== Rpl10a, Large ribosomal subunit protein uL1 in Mus musculus (entries 1 to 291 of 582) ==

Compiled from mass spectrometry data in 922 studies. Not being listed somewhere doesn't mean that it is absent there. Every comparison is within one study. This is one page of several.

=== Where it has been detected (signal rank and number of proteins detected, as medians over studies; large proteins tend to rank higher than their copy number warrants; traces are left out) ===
  pluripotent stem cells | no. 71 of 7000 (1 study)
  forebrain excitatory neurons | no. 63 of 4700 (1 study)
  BMA3.1A7 cells | no. 71 of 5500 (1 study)
  spinal cord stem cell cultures | no. 71 of 4900 (1 study)
  E0771 cells | no. 82 of 6000 (1 study)
  BV-2 cells | no. 85 of 6000 (5 studies, 55 to 130)
  small cell lung cancer cells | no. 87 of 5700 (1 study)
  head | no. 91 of 5800 (1 study)
  Pfa1 cells | no. 78 of 4100 (1 study)
  hematopoietic progenitor cells | no. 100 of 6600 (1 study)
  cultured microglia | no. 110 of 7000 (1 study)
  dorsal root ganglion | no. 120 of 7900 (3 studies, 70 to 340)
  spermatocytes | no. 110 of 7000 (1 study)
  posterior presomitic mesoderm | no. 120 of 7400 (1 study)
  embryonic stem cells | no. 96 of 4900 (26 studies, middle half 83 to 130)
  anterior presomitic mesoderm | no. 120 of 7500 (1 study)
  CD8+ T cells | no. 110 of 6500 (15 studies, middle half 99 to 220)
  MEF cells | no. 100 of 5100 (1 study)
  hepatoma cells | no. 140 of 8600 (1 study)
  somites | no. 130 of 7500 (1 study)
  reticulocytes | no. 68 of 2000 (1 study)
  CGR8 cells | no. 120 of 6000 (1 study)
  spinal cord macrophages | no. 140 of 8400 (1 study)
  lung adenocarcinoma cells | no. 120 of 5500 (1 study)
  KPK cells | no. 99 of 3700 (1 study)
  Neuro-2a cells | no. 120 of 5200 (4 studies, 94 to 220)
  KP-1 cells | no. 100 of 3600 (1 study)
  pancreatic epithelial cells | no. 120 of 5400 (1 study)
  3T3-L1 adipocytes | no. 95 of 3000 (1 study)
  T-cell blasts | no. 110 of 4100 (1 study)
  Th2 cells | no. 150 of 7200 (2 studies, 120 to 180)
  NIH-3T3 cells | no. 110 of 4100 (10 studies, middle half 110 to 160)
  splenic red pulp macrophages | no. 140 of 6400 (1 study)
  Paneth cells | no. 120 of 4600 (1 study)
  blood progenitor cells | no. 170 of 8300 (1 study)
  Paneth cells (Mus musculus with Salmonella enterica) | no. 120 of 4600 (1 study)
  IMG microglial cells | no. 160 of 7700 (2 studies, 110 to 220)
  Ba/F3 cells | no. 130 of 4900 (3 studies, 56 to 310)
  leukemia stem cells | no. 150 of 6100 (2 studies, 59 to 230)
  paw skin | no. 160 of 6900 (2 studies, 140 to 170)
  colon (Mus musculus with Citrobacter rodentium) | no. 130 of 4700 (1 study)
  J774A.1 cells | no. 110 of 3200 (2 studies, 100 to 110)
  lens | no. 110 of 3100 (2 studies, 53 to 160)
  pancreas | no. 100 of 2700 (5 studies, 27 to 510)
  neuroblastoma tumor | no. 180 of 8200 (2 studies, 160 to 200)
  pancreatic cancer cells | no. 170 of 7100 (1 study)
  CLU177 cells | no. 130 of 4100 (1 study)
  small intestine | no. 150 of 5200 (3 studies, 120 to 460)
  hippocampal neurons | no. 170 of 7300 (2 studies, 110 to 240)
  Hoxb8 progenitor cells | no. 140 of 4800 (1 study)
  cytotoxic T cells | no. 180 of 6600 (5 studies, 110 to 210)
  Hepa 1-6 cells | no. 170 of 6100 (2 studies, 160 to 180)
  intestinal crypt (Paneth cell-enriched) | no. 69 of 1000 (1 study)
  tenocytes | no. 170 of 6200 (1 study)
  GT1-7 cells | no. 130 of 3700 (1 study)
  preosteoclasts | no. 160 of 5600 (1 study)
  AML cells | no. 170 of 5600 (1 study)
  retinal progenitor cells | no. 160 of 4700 (1 study)
  calvaria | no. 150 of 4600 (1 study)
  gastruloids | no. 160 of 5000 (1 study)
  peritoneal macrophages | no. 190 of 6800 (1 study)
  neural progenitor cells | no. 110 of 2400 (3 studies, 63 to 260)
  C2C12 cells | no. 200 of 7200 (1 study)
  cortical cultures (Mus musculus with Human alphaherpesvirus 1) | no. 150 of 4100 (1 study)
  peritoneal exudate cells | no. 160 of 4700 (1 study)
  LM3 cells | no. 180 of 5800 (1 study)
  primary myoblasts | no. 170 of 5000 (2 studies, 160 to 180)
  inhibitory forebrain neurons | no. 150 of 3800 (1 study)
  mammary tumor cells | no. 120 of 2800 (2 studies, 89 to 160)
  mast cells | no. 200 of 6600 (1 study)
  embryonic fibroblasts | no. 170 of 4800 (26 studies, middle half 110 to 280)
  bone marrow pro/pre-B cells | no. 160 of 4200 (1 study)
  cancer-associated fibroblasts | no. 190 of 5500 (1 study)
  spermatogonia | no. 200 of 5900 (2 studies, 130 to 270)
  stomach | no. 230 of 7700 (3 studies, 160 to 350)
  bone marrow | no. 130 of 2600 (5 studies, 130 to 170)
  preCFU-E bone marrow progenitors | no. 180 of 4400 (1 study)
  AML12 cells | no. 170 of 4100 (3 studies, 150 to 240)
  spinal cord neural stem cells | no. 200 of 5400 (1 study)
  kidney glomerulus | no. 260 of 8800 (1 study)
  MutuDC cells | no. 220 of 6400 (1 study)
  Y1 cells | no. 160 of 3400 (1 study)
  small intestine epithelium | no. 190 of 4200 (2 studies, 150 to 220)
  marginal zone B cells | no. 210 of 4900 (1 study)
  pancreatic cancer organoids | no. 210 of 5100 (1 study)
  splenic marginal zone B cells | no. 210 of 4900 (1 study)
  fibroblasts | no. 240 of 6400 (2 studies, 180 to 300)
  macrophages | no. 220 of 5500 (2 studies, 160 to 280)
  pericytes | no. 210 of 5000 (1 study)
  RAW264.7 cells (Mus musculus with Streptococcus suis) | no. 160 of 2800 (1 study)
  osteoclasts | no. 180 of 3400 (1 study)
  submandibular gland | no. 190 of 3900 (1 study)
  Hoxb8-derived macrophages | no. 220 of 5100 (2 studies, 170 to 280)
  cortical projection neurons | no. 120 of 1400 (1 study)
  CT26 cells | no. 150 of 2100 (1 study)
  jejunum | no. 220 of 4500 (4 studies, 92 to 540)
  bEnd.3 cells | no. 240 of 5300 (2 studies, 180 to 300)
  thymus | no. 290 of 7800 (3 studies, 95 to 390)
  preMegE bone marrow progenitors | no. 210 of 4200 (1 study)
  spleen | no. 260 of 6100 (13 studies, middle half 140 to 300)
  bone marrow inflammatory monocytes | no. 270 of 6700 (1 study)
  spleen B cells | no. 260 of 5900 (2 studies, 250 to 260)
  intestinal epithelial cells | no. 280 of 7300 (1 study)
  CD4+ T cells | no. 260 of 6100 (9 studies, middle half 190 to 350)
  primary neurons | no. 240 of 5000 (2 studies, 110 to 360)
  T cells | no. 240 of 5100 (4 studies, 82 to 550)
  alveolar macrophages | no. 220 of 4000 (1 study)
  RIL-175 cells | no. 150 of 1900 (1 study)
  Pfa1 embryonic fibroblasts | no. 150 of 1900 (1 study)
  pancreatic islets | no. 260 of 5500 (7 studies, 140 to 410)
  forearm bone | no. 280 of 6400 (1 study)
  kidney tubules | no. 270 of 6100 (2 studies, 250 to 300)
  lineage-negative bone marrow cells | no. 220 of 4000 (1 study)
  cecal submucosal edema | no. 160 of 2100 (1 study)
  muscle stem cells | no. 270 of 5900 (2 studies, 160 to 380)
  granulosa cells | no. 200 of 3200 (1 study)
  MPC3 cells | no. 180 of 2500 (1 study)
  intestinal crypts | no. 220 of 3800 (2 studies, 76 to 360)
  large intestine | no. 300 of 7300 (1 study)
  immortalized macrophages | no. 210 of 3400 (2 studies, 130 to 300)
  bone marrow-derived dendritic cells (Mus musculus with Murine coronavirus) | no. 180 of 2600 (1 study)
  activated B cells | no. 320 of 7800 (2 studies, 130 to 510)
  RAW264.7 cells | no. 230 of 3800 (6 studies, 110 to 880)
  bone marrow monocytes | no. 240 of 4100 (1 study)
  γδT17 cells | no. 290 of 6100 (1 study)
  calvarial osteoblasts | no. 260 of 4800 (1 study)
  tail tendon | no. 180 of 2300 (1 study)
  ML-1 cells | no. 310 of 7000 (1 study)
  pelvis | no. 300 of 6100 (1 study)
  cultured hippocampal neurons | no. 250 of 4400 (1 study)
  blastocyst | no. 240 of 4200 (5 studies, 140 to 440)
  cortical neurons | no. 260 of 4900 (9 studies, middle half 180 to 330)
  pre-B cells | no. 210 of 3000 (2 studies, 120 to 300)
  C2C12 myotubes | no. 230 of 3700 (4 studies, 160 to 310)
  neural stem cells | no. 230 of 3600 (4 studies, 110 to 630)
  mIMCD-3 cells | no. 270 of 5100 (2 studies, 220 to 330)
  microglia | no. 290 of 5600 (10 studies, middle half 200 to 850)
  embryonic cerebral cortex | no. 310 of 6200 (2 studies, 180 to 430)
  forepaw | no. 230 of 3500 (1 study)
  Th17 cells | no. 270 of 4600 (2 studies, 99 to 440)
  lung tumor-derived cells | no. 170 of 1800 (1 study)
  cardiac endothelial cells | no. 180 of 2100 (1 study)
  EpH4 cells | no. 170 of 1800 (1 study)
  intestinal organoids | no. 270 of 4600 (3 studies, 180 to 410)
  femur | no. 320 of 6200 (1 study)
  bone marrow-derived dendritic cells | no. 220 of 2900 (2 studies, 210 to 230)
  gonadal white adipocytes | no. 360 of 7600 (1 study)
  cardiac outflow tract | no. 330 of 6200 (1 study)
  bone marrow-derived macrophages (Mus musculus with Mycobacterium avium) | no. 190 of 2100 (1 study)
  NCU10K cells | no. 260 of 3600 (1 study)
  distal colon | no. 330 of 6000 (1 study)
  Hoxb8-FL cells | no. 220 of 2600 (1 study)
  fetal liver HSPCs | no. 260 of 3800 (1 study)
  prostate | no. 240 of 3100 (2 studies, 180 to 300)
  blood basophils | no. 270 of 3700 (1 study)
  immortalized bone marrow-derived macrophages | no. 300 of 4400 (5 studies, 100 to 360)
  kidney medullary cells | no. 290 of 4200 (1 study)
  peritoneal mast cells | no. 310 of 4700 (1 study)
  proximal colon | no. 350 of 5900 (1 study)
  iKras PDAC cells | no. 320 of 5100 (1 study)
  colon epithelial cells | no. 310 of 4700 (5 studies, 180 to 670)
  lymph node T cells | no. 380 of 7000 (1 study)
  embryo head | no. 400 of 7400 (1 study)
  skin fibroblasts | no. 340 of 5400 (1 study)
  back skin | no. 280 of 3600 (1 study)
  sublingual gland | no. 300 of 3900 (1 study)
  colon | no. 280 of 3300 (12 studies, middle half 210 to 310)
  mini-oocytes | no. 370 of 6000 (1 study)
  glomerular endothelial cells | no. 300 of 4000 (1 study)
  oocytes and preimplantation embryos | no. 250 of 2600 (1 study)
  testis | no. 360 of 5500 (8 studies, middle half 300 to 480)
  ovary | no. 410 of 6900 (2 studies, 410 to 420)
  glomeruli | no. 490 of 9700 (1 study)
  activated splenocytes | no. 360 of 5000 (1 study)
  intestinal villus | no. 160 of 1000 (1 study)
  colon epithelium (Mus musculus with Citrobacter rodentium) | no. 410 of 6300 (1 study)
  MIN6 cells | no. 390 of 5600 (2 studies, 61 to 720)
  glomerulus | no. 340 of 4200 (5 studies, 160 to 1800)
  liver sinusoidal endothelial cells | no. 420 of 6500 (1 study)
  LSK hematopoietic stem and progenitor cells | no. 200 of 1500 (1 study)
  mesangial cells | no. 310 of 3500 (1 study)
  adipose tissue | no. 430 of 6500 (1 study)
  skin | no. 280 of 2600 (4 studies, 110 to 800)
  thoracic aorta | no. 480 of 7900 (1 study)
  back skin dermis | no. 240 of 1900 (1 study)
  lymph node fibroblastic reticular cells | no. 290 of 2800 (1 study)
  N9 microglia | no. 440 of 6300 (1 study)
  lung fibroblasts | no. 470 of 7100 (1 study)
  bone marrow-derived macrophages | no. 340 of 3600 (13 studies, middle half 210 to 540)
  naive CD8+ T cells | no. 390 of 4700 (2 studies, 370 to 420)
  nucleus pulposus | no. 370 of 4300 (1 study)
  B16-F10 cells | no. 490 of 7400 (1 study)
  bone marrow stromal cells | no. 160 of 800 (1 study)
  natural killer cells | no. 400 of 4600 (1 study)
  left atrium | no. 430 of 5300 (2 studies, 400 to 460)
  cornea | no. 190 of 1000 (2 studies, 140 to 240)
  right atrium | no. 440 of 5500 (2 studies, 410 to 480)
  liver | no. 400 of 4400 (98 studies, middle half 310 to 550)
  C2C12 myoblasts | no. 250 of 1700 (1 study)
  LLC cells | no. 450 of 5500 (1 study)
  ileum | no. 240 of 1600 (3 studies, 160 to 250)
  J774A.1 cells (Mus musculus with Mycobacterium smegmatis) | no. 130 of 430 (1 study)
  lung tumor | no. 440 of 5000 (2 studies, 380 to 500)
  kidney (Mus musculus with Mouse kidney parvovirus) | no. 290 of 2100 (1 study)
  B cells | no. 500 of 6000 (3 studies, 220 to 580)
  induced regulatory T cells | no. 400 of 3800 (1 study)
  gastric epithelial cells | no. 440 of 4400 (1 study)
  intestine | no. 510 of 6000 (4 studies, 240 to 620)
  colon crypt stem cells | no. 270 of 1600 (1 study)
  NSC-34 cells | no. 550 of 6300 (1 study)
  cortical cultures | no. 360 of 2700 (2 studies, 200 to 520)
  round spermatids | no. 540 of 6100 (2 studies, 290 to 800)
  lens fiber cells | no. 340 of 2300 (1 study)
  neocortex | no. 500 of 5100 (1 study)
  cortical thymic epithelial cells | no. 390 of 2900 (1 study)
  B16 cells | no. 540 of 5600 (1 study)
  hepatocytes | no. 450 of 3900 (5 studies, 120 to 1400)
  embryonic heart ventricle | no. 160 of 500 (1 study)
  cerebral microvessels | no. 350 of 2300 (1 study)
  colon absorptive progenitor cells | no. 300 of 1600 (1 study)
  lung | no. 530 of 5000 (21 studies, middle half 400 to 810)
  hippocampal CA pyramidal cell layer | no. 460 of 3800 (1 study)
  bone marrow neutrophils | no. 460 of 3700 (4 studies, 370 to 600)
  Purkinje cells | no. 390 of 2600 (1 study)
  cecum | no. 490 of 4200 (1 study)
  naive CD4+ T cells | no. 450 of 3500 (4 studies, 230 to 570)
  skeletal muscle fibers | no. 290 of 1500 (3 studies, 150 to 500)
  extensor digitorum longus muscle | no. 450 of 3400 (2 studies, 380 to 520)
  ear dermis | no. 340 of 2000 (1 study)
  right ventricle | no. 540 of 4800 (4 studies, 470 to 940)
  colon enterocytes | no. 300 of 1500 (1 study)
  blood myeloid cells | no. 610 of 6000 (1 study)
  colonic mucus | no. 310 of 1500 (1 study)
  alveolar type 2 cells | no. 480 of 3700 (1 study)
  sciatic nerve | no. 640 of 6400 (5 studies, 240 to 1800)
  subcutaneous white adipose tissue | no. 620 of 6100 (3 studies, 490 to 1200)
  kidney | no. 540 of 4600 (29 studies, middle half 460 to 930)
  periodontal ligament | no. 180 of 500 (1 study)
  soleus muscle | no. 520 of 4200 (7 studies, 230 to 1200)
  gonadal adipose tissue | no. 640 of 6400 (1 study)
  Hoxb8-derived neutrophils | no. 500 of 3900 (1 study)
  neural retina | no. 640 of 6200 (2 studies, 530 to 740)
  brainstem | no. 580 of 5000 (2 studies, 300 to 850)
  hematopoietic stem cells | no. 320 of 1500 (3 studies, 160 to 700)
  ileum (Mus musculus with Schistosoma mansoni) | no. 270 of 1100 (1 study)
  splenic CD4+ T cells | no. 340 of 1700 (1 study)
  brain endothelial cells | no. 460 of 3100 (7 studies, 360 to 740)
  cortical GFP-negative cells | no. 530 of 3900 (2 studies, 530 to 540)
  intestinal smooth muscle | no. 260 of 960 (1 study)
  heart endothelial cells | no. 240 of 820 (1 study)
  subcutaneous adipose tissue | no. 680 of 6200 (2 studies, 360 to 990)
  epididymal white adipose tissue | no. 600 of 4800 (5 studies, 340 to 1200)
  full-grown oocytes | no. 490 of 3200 (2 studies, 480 to 500)
  dentate gyrus granule cell layer | no. 530 of 3700 (1 study)
  pulmonary artery smooth muscle cells | no. 410 of 2200 (1 study)
  reprogrammed hepatocytes | no. 550 of 3800 (1 study)
  left ventricle | no. 610 of 4700 (6 studies, 440 to 850)
  brown adipose tissue | no. 580 of 4300 (11 studies, middle half 460 to 630)
  superior mesenteric artery | no. 440 of 2400 (1 study)
  skeletal muscle | no. 520 of 3200 (17 studies, middle half 350 to 750)
  saliva | no. 480 of 2700 (1 study)
  lung neutrophils | no. 590 of 4000 (2 studies, 560 to 620)
  lacrimal gland | no. 360 of 1500 (1 study)
  muscle | no. 560 of 3500 (3 studies, 490 to 980)
  cerebellum | no. 580 of 3600 (11 studies, middle half 370 to 750)
  retina | no. 640 of 4400 (13 studies, middle half 530 to 980)
  cornea (Mus musculus with Homo sapiens) | no. 280 of 830 (1 study)
  visceral adipose tissue | no. 770 of 6300 (2 studies, 360 to 1200)
  lung endothelial cells | no. 290 of 900 (1 study)
  MC3T3 cells | no. 210 of 480 (1 study)
  aortic root | no. 480 of 2400 (1 study)
  suprachiasmatic nucleus | no. 380 of 1500 (1 study)
  kidney abscess (Mus musculus with Staphylococcus aureus) | no. 460 of 2100 (1 study)
  cortical astrocytes | no. 620 of 3900 (2 studies, 280 to 960)
  muscle satellite cells | no. 520 of 2700 (1 study)
  prefrontal cortex | no. 750 of 5600 (4 studies, 430 to 1100)
  colon secretory progenitor cells | no. 340 of 1100 (1 study)
  monocytic MDSCs | no. 440 of 1900 (1 study)
  diaphragm | no. 810 of 6100 (1 study)
  hippocampal slice culture | no. 440 of 1800 (1 study)
  TtT/GF cells | no. 460 of 2000 (1 study)
  mixed forebrain culture | no. 610 of 3300 (1 study)
  intestinal dendritic cells | no. 260 of 580 (1 study)
  skeletal muscle endothelial cells | no. 300 of 810 (1 study)
  hepatocellular carcinoma tumor | no. 350 of 1100 (1 study)
  abscess interface (Mus musculus with Staphylococcus aureus) | no. 500 of 2200 (1 study)
  dorsal root ganglion macrophages | no. 460 of 1900 (1 study)
  dentate gyrus | no. 670 of 3800 (2 studies, 580 to 760)
  cerebral cortex | no. 740 of 4500 (15 studies, middle half 560 to 890)
  podocytes | no. 810 of 5500 (2 studies, 280 to 1300)
  cortex | no. 630 of 3400 (4 studies, 520 to 3500)